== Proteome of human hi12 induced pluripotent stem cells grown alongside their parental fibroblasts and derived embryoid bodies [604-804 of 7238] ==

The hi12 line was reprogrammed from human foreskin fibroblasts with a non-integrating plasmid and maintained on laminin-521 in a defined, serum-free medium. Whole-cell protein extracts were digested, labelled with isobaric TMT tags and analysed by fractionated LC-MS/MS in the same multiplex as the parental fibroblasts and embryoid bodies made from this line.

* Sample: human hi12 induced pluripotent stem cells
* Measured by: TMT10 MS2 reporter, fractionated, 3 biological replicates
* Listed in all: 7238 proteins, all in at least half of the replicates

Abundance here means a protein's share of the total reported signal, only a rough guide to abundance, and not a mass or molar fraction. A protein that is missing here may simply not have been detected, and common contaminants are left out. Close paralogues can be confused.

rank,symbol,name,amount (%)
604,GTPBP4,GTP-binding protein 4,0.036
605,CALR,Calreticulin,0.036
606,ASNS,Asparagine synthetase [glutamine-hydrolyzing],0.036
607,GMDS,"GDP-mannose 4,6 dehydratase",0.036
608,NUP133,Nuclear pore complex protein Nup133,0.036
609,DDX39B,Spliceosome RNA helicase DDX39B,0.036
610,ARCN1,Coatomer subunit delta,0.036
611,EIF4G3,Eukaryotic translation initiation factor 4 gamma 3,0.036
612,CHD8,Chromodomain-helicase-DNA-binding protein 8,0.036
613,MAP4K4,non-specific serine/threonine protein kinase,0.036
614,PSMA1,Proteasome subunit alpha type-1,0.036
615,RBM14,RNA-binding protein 14,0.036
616,CDC5L,Cell division cycle 5-like protein,0.036
617,HMGB1/HMGB1P1,High mobility group protein B1,0.036
618,PSMD13,26S proteasome non-ATPase regulatory subunit 13,0.036
619,RECQL,ATP-dependent DNA helicase Q1,0.036
620,TRIP12,E3 ubiquitin-protein ligase TRIP12,0.036
621,HARS1,"Histidine--tRNA ligase, cytoplasmic",0.035
622,MTHFD1L,"Monofunctional C1-tetrahydrofolate synthase, mitochondrial",0.035
623,BCAP31,B-cell receptor-associated protein 31,0.035
624,CNDP2,Cytosolic non-specific dipeptidase,0.035
625,CD2AP,CD2-associated protein,0.035
626,CAPZB,F-actin-capping protein subunit beta,0.035
627,NCAPH,Condensin complex subunit 2,0.035
628,PDLIM1,PDZ and LIM domain protein 1,0.035
629,CENPE,Centromere-associated protein E,0.035
630,EIF3H,Eukaryotic translation initiation factor 3 subunit H,0.035
631,POLR2B,DNA-directed RNA polymerase II subunit RPB2,0.035
632,RFC1,Replication factor C subunit 1,0.035
633,RPL17,Large ribosomal subunit protein uL22,0.035
634,RDX,Radixin,0.035
635,CLASP1,CLIP-associating protein 1,0.035
636,MAT2A,S-adenosylmethionine synthase isoform type-2,0.035
637,HNRNPA0,Heterogeneous nuclear ribonucleoprotein A0,0.035
638,TACC3,Transforming acidic coiled-coil-containing protein 3,0.035
639,ACO2,"Aconitate hydratase, mitochondrial",0.035
640,CLIP1,CAP-Gly domain-containing linker protein 1,0.035
641,EIF4H,Eukaryotic translation initiation factor 4H,0.035
642,PLCG1,"1-phosphatidylinositol 4,5-bisphosphate phosphodiesterase gamma-1",0.035
643,GRIPAP1,GRIP1-associated protein 1,0.035
644,MOB4,MOB-like protein phocein,0.035
645,VASP,Vasodilator-stimulated phosphoprotein,0.035
646,USP5,Ubiquitin carboxyl-terminal hydrolase 5,0.035
647,EIF2S1,Eukaryotic translation initiation factor 2 subunit 1,0.035
648,HNRNPR,Heterogeneous nuclear ribonucleoprotein R,0.035
649,KIF15,Kinesin-like protein KIF15,0.034
650,CCDC88A,Girdin,0.034
651,MTOR,Serine/threonine-protein kinase mTOR,0.034
652,CPSF1,Cleavage and polyadenylation specificity factor subunit 1,0.034
653,TRA2B,Transformer-2 protein homolog beta,0.034
654,CCAR1,Cell division cycle and apoptosis regulator protein 1,0.034
655,GOLGA3,Golgin subfamily A member 3,0.034
656,RPL12,Large ribosomal subunit protein uL11,0.034
657,RPS15A,Small ribosomal subunit protein uS8,0.034
658,CHCHD3,MICOS complex subunit MIC19,0.034
659,RBM26,RNA-binding protein 26,0.034
660,UBA6,Ubiquitin-like modifier-activating enzyme 6,0.034
661,PSPC1,Paraspeckle component 1,0.034
662,SNRNP70,U1 small nuclear ribonucleoprotein 70 kDa,0.034
663,SMARCA1,SWI/SNF-related matrix-associated actin-dependent regulator of chromatin subfamily A member 1,0.034
664,GLUD1,"Glutamate dehydrogenase 1, mitochondrial",0.034
665,CIP2A,Protein CIP2A,0.034
666,AIMP1,Aminoacyl tRNA synthase complex-interacting multifunctional protein 1,0.034
667,EIF5,Eukaryotic translation initiation factor 5,0.034
668,SUPT5H,Transcription elongation factor SPT5,0.034
669,DLD,"Dihydrolipoyl dehydrogenase, mitochondrial",0.034
670,ARHGEF2,Rho guanine nucleotide exchange factor 2,0.034
671,EML4,Echinoderm microtubule-associated protein-like 4,0.034
672,EXOSC10,Exosome complex component 10,0.034
673,ZC3H13,Zinc finger CCCH domain-containing protein 13,0.034
674,OPA1,"Dynamin-like GTPase OPA1, mitochondrial",0.034
675,GPATCH4,G patch domain-containing protein 4,0.034
676,EIF3L,Eukaryotic translation initiation factor 3 subunit L,0.033
677,ESF1,ESF1 homolog,0.033
678,LIG3,DNA ligase 3,0.033
679,UGGT1,UDP-glucose:glycoprotein glucosyltransferase 1,0.033
680,RPS12,Small ribosomal subunit protein eS12,0.033
681,ARID3B,AT-rich interactive domain-containing protein 3B,0.033
682,WDR43,WD repeat-containing protein 43,0.033
683,PUF60,Poly(U)-binding-splicing factor PUF60,0.033
684,SALL4,Sal-like protein 4,0.033
685,DHX36,ATP-dependent DNA/RNA helicase DHX36,0.033
686,ADD2,Beta-adducin,0.033
687,UTP14A,U3 small nucleolar RNA-associated protein 14 homolog A,0.033
688,LIN28A,Protein lin-28 homolog A,0.033
689,RRP1B,Ribosomal RNA processing protein 1 homolog B,0.033
690,EIF4A3,Eukaryotic initiation factor 4A-III,0.033
691,FLII,Protein flightless-1 homolog,0.033
692,HNRNPDL,Heterogeneous nuclear ribonucleoprotein D-like,0.033
693,NSD1,"Histone-lysine N-methyltransferase, H3 lysine-36 specific",0.033
694,RNF213,E3 ubiquitin-protein ligase RNF213,0.033
695,OGDH,2-oxoglutarate dehydrogenase complex component E1,0.033
696,KIF2A,Kinesin-like protein KIF2A,0.033
697,PRPF3,U4/U6 small nuclear ribonucleoprotein Prp3,0.033
698,GPD2,"Glycerol-3-phosphate dehydrogenase, mitochondrial",0.033
699,ERP29,Endoplasmic reticulum resident protein 29,0.033
700,INCENP,Inner centromere protein,0.033
701,CYP51A1,Lanosterol 14-alpha demethylase,0.033
702,RAB3GAP2,Rab3 GTPase-activating protein non-catalytic subunit,0.033
703,SNX5,Sorting nexin-5,0.033
704,CBX5,Chromobox protein homolog 5,0.033
705,WDR12,Ribosome biogenesis protein WDR12,0.033
706,STAU1,Double-stranded RNA-binding protein Staufen homolog 1,0.033
707,PBRM1,Protein polybromo-1,0.033
708,PTBP1,Polypyrimidine tract-binding protein 1,0.033
709,TTK,Dual specificity protein kinase TTK,0.033
710,CPSF2,Cleavage and polyadenylation specificity factor subunit 2,0.033
711,NRDC,Nardilysin,0.033
712,WNK1,Serine/threonine-protein kinase WNK1,0.033
713,PUM3,Pumilio homolog 3,0.033
714,YWHAQ,14-3-3 protein theta,0.033
715,PRRC2B,Protein PRRC2B,0.033
716,RPL10,Large ribosomal subunit protein uL16,0.033
717,GOLM1,Golgi membrane protein 1,0.033
718,AP3B1,AP-3 complex subunit beta-1,0.033
719,ADSL,Adenylosuccinate lyase,0.033
720,RPL7,Large ribosomal subunit protein uL30,0.032
721,COPG1,Coatomer subunit gamma-1,0.032
722,SNX2,Sorting nexin-2,0.032
723,TBCE,Tubulin-specific chaperone E,0.032
724,SRP54,Signal recognition particle subunit SRP54,0.032
725,PARN,Poly(A)-specific ribonuclease PARN,0.032
726,SNX6,Sorting nexin-6,0.032
727,NSF,Vesicle-fusing ATPase,0.032
728,RBM4,RNA-binding protein 4,0.032
729,BUB3,Mitotic checkpoint protein BUB3,0.032
730,PCBP2,Poly(rC)-binding protein 2,0.032
731,BZW1,eIF5-mimic protein 2,0.032
732,OLA1,Obg-like ATPase 1,0.032
733,ADH5,Alcohol dehydrogenase class-3,0.032
734,HSPA14,Heat shock 70 kDa protein 14,0.032
735,API5,Apoptosis inhibitor 5,0.032
736,EDC4,Enhancer of mRNA-decapping protein 4,0.032
737,ATP5F1C,"ATP synthase F(1) complex subunit gamma, mitochondrial",0.032
738,FKBP10,Peptidyl-prolyl cis-trans isomerase FKBP10,0.032
739,SAAL1,Protein SAAL1,0.032
740,EIF2S3/EIF2S3B,Eukaryotic translation initiation factor 2 subunit 3,0.032
741,NCKAP1,Nck-associated protein 1,0.032
742,CUL4B,Cullin-4B,0.032
743,XPO7,Exportin-7,0.032
744,TP53BP1,TP53-binding protein 1,0.032
745,PRKCSH,Glucosidase 2 subunit beta,0.032
746,PSMA3,Proteasome subunit alpha type-3,0.032
747,SMCHD1,Structural maintenance of chromosomes flexible hinge domain-containing protein 1,0.032
748,KIF5C,Kinesin heavy chain isoform 5C,0.032
749,ALPL,"Alkaline phosphatase, tissue-nonspecific isozyme",0.032
750,DSTN,Destrin,0.032
751,CARS1,"Cysteine--tRNA ligase, cytoplasmic",0.032
752,ARMC6,Armadillo repeat-containing protein 6,0.031
753,TPX2,Targeting protein for Xklp2,0.031
754,SART1,U4/U6.U5 tri-snRNP-associated protein 1,0.031
755,ITGA6,Integrin alpha-6,0.031
756,CCDC6,Coiled-coil domain-containing protein 6,0.031
757,LRRC47,Leucine-rich repeat-containing protein 47,0.031
758,RPL13A,Large ribosomal subunit protein uL13,0.031
759,PPL,Periplakin,0.031
760,CHMP2B,Charged multivesicular body protein 2b,0.031
761,TPM4,Tropomyosin alpha-4 chain,0.031
762,NUFIP2,FMR1-interacting protein NUFIP2,0.031
763,PHF3,PHD finger protein 3,0.031
764,NUCB1,Nucleobindin-1,0.031
765,SRSF6,Serine/arginine-rich splicing factor 6,0.031
766,ZFR,Zinc finger RNA-binding protein,0.031
767,SLC3A2,Amino acid transporter heavy chain SLC3A2,0.031
768,EHMT2,Histone-lysine N-methyltransferase EHMT2,0.031
769,LETM1,Mitochondrial proton/calcium exchanger protein,0.031
770,TTLL12,Tubulin--tyrosine ligase-like protein 12,0.031
771,PLAA,Phospholipase A-2-activating protein,0.031
772,ACADM,"Medium-chain specific acyl-CoA dehydrogenase, mitochondrial",0.031
773,A0A1W2PNV4,Actin-related protein 2/3 complex subunit 1A,0.031
774,CYP2S1,Cytochrome P450 2S1,0.031
775,FANCI,Fanconi anemia group I protein,0.031
776,UTP6,U3 small nucleolar RNA-associated protein 6 homolog,0.031
777,TFRC,Transferrin receptor protein 1,0.031
778,RAB34,Ras-related protein Rab-34,0.031
779,EIF3G,Eukaryotic translation initiation factor 3 subunit G,0.031
780,LRRC40,Leucine-rich repeat-containing protein 40,0.031
781,MYO6,Unconventional myosin-VI,0.031
782,AKAP13,A-kinase anchor protein 13,0.031
783,LRBA,Lipopolysaccharide-responsive and beige-like anchor protein,0.031
784,RANBP1,Ran-specific GTPase-activating protein,0.031
785,DDX24,ATP-dependent RNA helicase DDX24,0.031
786,RRS1,Ribosome biogenesis regulatory protein homolog,0.031
787,HNRNPF,Heterogeneous nuclear ribonucleoprotein F,0.031
788,MYO9B,Unconventional myosin-IXb,0.031
789,ALDH1B1,"Aldehyde dehydrogenase X, mitochondrial",0.031
790,ERCC6L,DNA excision repair protein ERCC-6-like,0.031
791,MIS18A,Protein Mis18-alpha,0.031
792,SNRPD2,Small nuclear ribonucleoprotein Sm D2,0.031
793,CSTF3,Cleavage stimulation factor subunit 3,0.031
794,SACS,Sacsin,0.031
795,ELAC2,Zinc phosphodiesterase ELAC protein 2,0.03
796,TRIM24,Transcription intermediary factor 1-alpha,0.03
797,ARFIP1,Arfaptin-1,0.03
798,G3BP1,Ras GTPase-activating protein-binding protein 1,0.03
799,SARS1,"Serine--tRNA ligase, cytoplasmic",0.03
800,TSR1,Pre-rRNA-processing protein TSR1 homolog,0.03
801,MTA2,Metastasis-associated protein MTA2,0.03
802,CS,"Citrate synthase, mitochondrial",0.03
803,TFAM,"Transcription factor A, mitochondrial",0.03
804,DDX42,ATP-dependent RNA helicase DDX42,0.03